# Spindle assembly abnormal 4 (Sas-4) in Drosophila melanogaster [Q9VI72]

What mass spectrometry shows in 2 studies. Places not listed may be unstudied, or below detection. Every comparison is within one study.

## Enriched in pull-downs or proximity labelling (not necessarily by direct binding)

Hrp48-GFP pull-down vs GFP alone — anti-GFP pull-downs from ovaries of transgenic Drosophila melanogaster flies — quantified only in Hrp48 (n=3)
Vasa-GFP pull-down vs GFP alone — anti-GFP pull-downs from ovaries of transgenic Drosophila melanogaster flies — quantified only in Vasa (n=3)
TurboID-Cmb vs control lacking Cmb — streptavidin pull-downs of the detergent-insoluble fraction from Drosophila S2 cells — quantified only in TurboID-Cmb (n=3)